## Sus scrofa ER membrane protein complex subunit 8 (EMC8)

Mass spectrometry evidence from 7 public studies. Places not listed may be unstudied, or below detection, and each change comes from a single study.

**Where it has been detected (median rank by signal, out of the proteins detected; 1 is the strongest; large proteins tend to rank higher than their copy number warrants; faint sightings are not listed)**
- granulosa cells [#1500 of 4300 (1 study)]
- pancreas [#2800 of 6500 (2 studies, 2800 to 2900)]
- liver [#2800 of 5600 (1 study)]
- endometrium [#3000 of 5100 (1 study)]
- left atrium [#3300 of 5200 (1 study)]
- right atrium [#3300 of 5200 (1 study)]
- pancreatic ductal organoids [#4400 of 8300 (1 study)]